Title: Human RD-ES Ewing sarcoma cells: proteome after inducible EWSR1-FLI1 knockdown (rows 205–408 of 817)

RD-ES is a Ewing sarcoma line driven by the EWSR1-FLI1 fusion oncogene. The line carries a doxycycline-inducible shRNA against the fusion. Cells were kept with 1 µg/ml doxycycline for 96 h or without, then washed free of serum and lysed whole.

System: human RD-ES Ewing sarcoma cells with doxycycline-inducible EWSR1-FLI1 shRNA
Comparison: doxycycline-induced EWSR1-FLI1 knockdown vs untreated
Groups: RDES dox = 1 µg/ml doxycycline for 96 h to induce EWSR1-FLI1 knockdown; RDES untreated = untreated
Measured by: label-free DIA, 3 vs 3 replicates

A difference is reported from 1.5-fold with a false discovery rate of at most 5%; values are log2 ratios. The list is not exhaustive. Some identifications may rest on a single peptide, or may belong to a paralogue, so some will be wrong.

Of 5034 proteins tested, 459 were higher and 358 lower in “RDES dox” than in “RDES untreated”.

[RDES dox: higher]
PATJ InaD-like protein	+1.1
LDLR Low-density lipoprotein receptor	+1.1
PRKCA Protein kinase C alpha type	+1.1
CCDC50 Coiled-coil domain-containing protein 50	+1.1
LMNA Prelamin-A/C	+1.1
PCLO Protein piccolo	+1.1
NEK7 Serine/threonine-protein kinase Nek7	+1.1
MAPRE1 Microtubule-associated protein RP/EB family member 1	+1.1
ATXN3 Ataxin-3	+1.1
SEC24D Protein transport protein Sec24D	+1.0
VIM Vimentin	+1.0
HSD17B11 Estradiol 17-beta-dehydrogenase 11	+1.0
ZNF197 Zinc finger protein 197	+1.0
NAT14 Probable N-acetyltransferase 14	+1.0
PRNP Major prion protein	+1.0
GSTO1 Glutathione S-transferase omega-1	+1.0
BCL2L13 Bcl-2-like protein 13	+1.0
PDLIM1 PDZ and LIM domain protein 1	+1.0
ZKSCAN8 Zinc finger protein with KRAB and SCAN domains 8	+1.0
TRAPPC9 Trafficking protein particle complex subunit 9	+1.0
TNFAIP8 Tumor necrosis factor alpha-induced protein 8	+1.0
ATP2B1 Plasma membrane calcium-transporting ATPase 1	+1.0
HPCAL1 Hippocalcin-like protein 1	+1.0
THNSL1 Threonine synthase-like 1	+1.0
IDH1 Isocitrate dehydrogenase [NADP] cytoplasmic	+1.0
MEAK7 MTOR-associated protein MEAK7	+1.0
PRKACB cAMP-dependent protein kinase catalytic subunit beta	+1.0
RFTN1 Raftlin	+1.0
PRKAR1A cAMP-dependent protein kinase type I-alpha regulatory subunit	+1.0
DPYSL3 Dihydropyrimidinase-related protein 3	+1.0
GBE1 1,4-alpha-glucan-branching enzyme	+1.0
ADA Adenosine deaminase	+1.0
TIPARP Protein mono-ADP-ribosyltransferase TIPARP	+1.0
NMT2 Glycylpeptide N-tetradecanoyltransferase 2	+1.0
SP100 Nuclear autoantigen Sp-100	+1.0
SCYL2 SCY1-like protein 2	+1.0
MAP1S Microtubule-associated protein 1S	+1.0
GAN Gigaxonin	+1.0
DHRS7 Dehydrogenase/reductase SDR family member 7	+1.0
BLVRA Biliverdin reductase A	+1.0
DDAH1 N(G),N(G)-dimethylarginine dimethylaminohydrolase 1	+1.0
CALCOCO1 Calcium-binding and coiled-coil domain-containing protein 1	+1.0
MYO1E Unconventional myosin-Ie	+1.0
MPRIP Myosin phosphatase Rho-interacting protein	+1.0
CAST Calpastatin	+1.0
DYNLT3 Dynein light chain Tctex-type 3	+1.0
ST7 Suppressor of tumorigenicity 7 protein	+1.0
PBLD Phenazine biosynthesis-like domain-containing protein	+1.0
PLA2G15 Lysosomal phospholipase A and acyltransferase	+1.0
IQCA1L IQ and AAA domain-containing protein 1-like	+1.0
BPGM Bisphosphoglycerate mutase	+1.0
PCK2 Phosphoenolpyruvate carboxykinase [GTP], mitochondrial	+1.0
DOCK8 Dedicator of cytokinesis protein 8	+1.0
NCKIPSD NCK-interacting protein with SH3 domain	+1.0
LGALS3BP Galectin-3-binding protein	+1.0
CCDC158 Coiled-coil domain-containing protein 158	+1.0
ASNS Asparagine synthetase [glutamine-hydrolyzing]	+1.0
CAVIN1 Caveolae-associated protein 1	+0.9
EMCN Endomucin	+0.9
C6orf47 Uncharacterized protein C6orf47	+0.9
TNIK TRAF2 and NCK-interacting protein kinase	+0.9
PLS3 Plastin-3	+0.9
PPFIBP1 Liprin-beta-1	+0.9
F2R Proteinase-activated receptor 1	+0.9
THBS1 Thrombospondin-1	+0.9
MAST3 Microtubule-associated serine/threonine-protein kinase 3	+0.9
MARCKSL1 MARCKS-related protein	+0.9
DNAJB14 DnaJ homolog subfamily B member 14	+0.9
RBPMS RNA-binding protein with multiple splicing	+0.9
PLEC Plectin	+0.9
KYNU Kynureninase	+0.9
PPP1R18 Phostensin	+0.9
PDIA5 Protein disulfide-isomerase A5	+0.9
AK4 Adenylate kinase 4, mitochondrial	+0.9
TRIM16 Tripartite motif-containing protein 16	+0.9
SEPTIN8 Septin-8	+0.9
CNRIP1 CB1 cannabinoid receptor-interacting protein 1	+0.9
PPIB Peptidyl-prolyl cis-trans isomerase B	+0.9
CDK6 Cyclin-dependent kinase 6	+0.9
HMGA1 High mobility group protein HMG-I/HMG-Y	+0.9
DHX37 Probable ATP-dependent RNA helicase DHX37	+0.9
HSD17B2 17-beta-hydroxysteroid dehydrogenase type 2	+0.9
PTPN12 Tyrosine-protein phosphatase non-receptor type 12	+0.9
HKDC1 Hexokinase HKDC1	+0.9
TBCB Tubulin-folding cofactor B	+0.9
ARHGAP31 Rho GTPase-activating protein 31	+0.9
BRD1 Bromodomain-containing protein 1	+0.9
C10orf90 (E2-independent) E3 ubiquitin-conjugating enzyme FATS	+0.9
NCOR2 Nuclear receptor corepressor 2	+0.9
ZFYVE1 Zinc finger FYVE domain-containing protein 1	+0.9
SCN7A Sodium channel protein type 7 subunit alpha	+0.9
DUOX1 Dual oxidase 1	+0.9
RRAS2 Ras-related protein R-Ras2	+0.9
RAB31 Ras-related protein Rab-31	+0.9
ANXA5 Annexin A5	+0.9
ACBD5 Acyl-CoA-binding domain-containing protein 5	+0.9
PDP1 [Pyruvate dehydrogenase [acetyl-transferring]]-phosphatase 1, mitochondrial	+0.9
PEG10 Retrotransposon-derived protein PEG10	+0.9
LPCAT2 Lysophosphatidylcholine acyltransferase 2	+0.9
TAF5 Transcription initiation factor TFIID subunit 5	+0.9
DES Desmin	+0.9
CADM4 Cell adhesion molecule 4	+0.9

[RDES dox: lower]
NDUFB3 NADH dehydrogenase [ubiquinone] 1 beta subcomplex subunit 3	-1.0
NUFIP2 FMR1-interacting protein NUFIP2	-1.0
NR2C2AP Nuclear receptor 2C2-associated protein	-1.0
DSCC1 Sister chromatid cohesion protein DCC1	-1.0
TXLNG Gamma-taxilin	-1.0
USP22 Ubiquitin carboxyl-terminal hydrolase 22	-1.0
NDUFB7 NADH dehydrogenase [ubiquinone] 1 beta subcomplex subunit 7	-1.0
DLG2 Disks large homolog 2	-1.0
CHUK Inhibitor of nuclear factor kappa-B kinase subunit alpha	-1.0
AUP1 Lipid droplet-regulating VLDL assembly factor AUP1	-1.0
CCNB2 G2/mitotic-specific cyclin-B2	-1.0
ABHD11 sn-1-specific diacylglycerol lipase ABHD11	-1.0
SLC17A5 Sialin	-1.0
UBE2N Ubiquitin-conjugating enzyme E2 N	-1.0
UBE4A Ubiquitin conjugation factor E4 A	-1.0
VARS1 Valine--tRNA ligase	-1.0
OGFOD1 Prolyl 3-hydroxylase OGFOD1	-1.0
STAMBPL1 AMSH-like protease	-1.0
CLUH Clustered mitochondria protein homolog	-1.0
ENPP1 Ectonucleotide pyrophosphatase/phosphodiesterase family member 1	-1.0
GPATCH11 G patch domain-containing protein 11	-1.0
PKN2 Serine/threonine-protein kinase N2	-1.0
ABRACL Costars family protein ABRACL	-1.0
LYAR Cell growth-regulating nucleolar protein	-1.0
WDFY1 WD repeat and FYVE domain-containing protein 1	-1.0
LIG1 DNA ligase 1	-0.9
STAT2 Signal transducer and activator of transcription 2	-0.9
ARHGAP35 Rho GTPase-activating protein 35	-0.9
BUB1B Mitotic checkpoint serine/threonine-protein kinase BUB1 beta	-0.9
TMED9 Transmembrane emp24 domain-containing protein 9	-0.9
HSPB1 Heat shock protein beta-1	-0.9
NDUFA11 NADH dehydrogenase [ubiquinone] 1 alpha subcomplex subunit 11	-0.9
CSRP1 Cysteine and glycine-rich protein 1	-0.9
PPAT Amidophosphoribosyltransferase	-0.9
RAB8A Ras-related protein Rab-8A	-0.9
STUB1 E3 ubiquitin-protein ligase CHIP	-0.9
UBL5 Ubiquitin-like protein 5	-0.9
LYRM7 Complex III assembly factor LYRM7	-0.9
KYAT3 Kynurenine--oxoglutarate transaminase 3	-0.9
FAM111B Serine protease FAM111B	-0.9
EMG1 Ribosomal RNA small subunit methyltransferase NEP1	-0.9
INPP5F Phosphatidylinositide phosphatase SAC2	-0.9
UBQLN1 Ubiquilin-1	-0.9
POLR3E DNA-directed RNA polymerase III subunit RPC5	-0.9
RNF114 E3 ubiquitin-protein ligase RNF114	-0.9
MAD2L1 Mitotic spindle assembly checkpoint protein MAD2A	-0.9
SLX9 Ribosome biogenesis protein SLX9 homolog	-0.9
SLFN11 Schlafen family member 11	-0.9
TBC1D15 TBC1 domain family member 15	-0.9
DNAJB6 DnaJ homolog subfamily B member 6	-0.9
ELOVL5 Very long chain fatty acid elongase 5	-0.9
PRKCB Protein kinase C beta type	-0.9
MT-CO2 Cytochrome c oxidase subunit 2	-0.9
MKRN2 E3 ubiquitin-protein ligase makorin-2	-0.9
ARPC1A Actin-related protein 2/3 complex subunit 1A	-0.9
KDSR 3-ketodihydrosphingosine reductase	-0.9
RMDN1 Regulator of microtubule dynamics protein 1	-0.9
CWC27 Spliceosome-associated protein CWC27 homolog	-0.9
NDUFS4 NADH dehydrogenase [ubiquinone] iron-sulfur protein 4, mitochondrial	-0.9
UBAP2 Ubiquitin-associated protein 2	-0.9
RRAS Ras-related protein R-Ras	-0.8
GLG1 Golgi apparatus protein 1	-0.8
DUT Deoxyuridine 5'-triphosphate nucleotidohydrolase, mitochondrial	-0.8
IVNS1ABP Influenza virus NS1A-binding protein	-0.8
COX7A2 Cytochrome c oxidase subunit 7A2, mitochondrial	-0.8
ADGRE5 Adhesion G protein-coupled receptor E5	-0.8
RBM42 RNA-binding protein 42	-0.8
RPS4Y1 Small ribosomal subunit protein eS4, Y isoform 1	-0.8
PRP4K Serine/threonine-protein kinase PRP4 homolog	-0.8
RNASEH2B Ribonuclease H2 subunit B	-0.8
DDX55 ATP-dependent RNA helicase DDX55	-0.8
MCM5 DNA replication licensing factor MCM5	-0.8
NDUFA4 Cytochrome c oxidase subunit NDUFA4	-0.8
PTPRS Receptor-type tyrosine-protein phosphatase S	-0.8
AURKB Aurora kinase B	-0.8
MCM3 DNA replication licensing factor MCM3	-0.8
PNKP Bifunctional polynucleotide phosphatase/kinase	-0.8
SLC30A1 Proton-coupled zinc antiporter SLC30A1	-0.8
DMAC2L ATP synthase subunit s, mitochondrial	-0.8
DCAF13 DDB1- and CUL4-associated factor 13	-0.8
RNASEH2A Ribonuclease H2 subunit A	-0.8
RAF1 RAF proto-oncogene serine/threonine-protein kinase	-0.8
SCLY Selenocysteine lyase	-0.8
MCM7 DNA replication licensing factor MCM7	-0.8
RAD18 E3 ubiquitin-protein ligase RAD18	-0.8
MCM4 DNA replication licensing factor MCM4	-0.8
ARHGEF1 Rho guanine nucleotide exchange factor 1	-0.8
PPP2R1B Serine/threonine-protein phosphatase 2A 65 kDa regulatory subunit A beta isoform	-0.8
MAPT Microtubule-associated protein tau	-0.8
SORD Sorbitol dehydrogenase	-0.8
COX6C Cytochrome c oxidase subunit 6C	-0.8
IL1RAP Interleukin-1 receptor accessory protein	-0.8
RWDD4 RWD domain-containing protein 4	-0.8
DPYSL2 Dihydropyrimidinase-related protein 2	-0.8
CRIPT Cysteine-rich PDZ-binding protein	-0.8
PAXX Protein PAXX	-0.8
POLR2K DNA-directed RNA polymerases I, II, and III subunit RPABC4	-0.8
PHRF1 PHD and RING finger domain-containing protein 1	-0.8
MCM6 DNA replication licensing factor MCM6	-0.8
GMNN Geminin	-0.8
MPDU1 Mannose-P-dolichol utilization defect 1 protein	-0.8
CD320 CD320 antigen	-0.8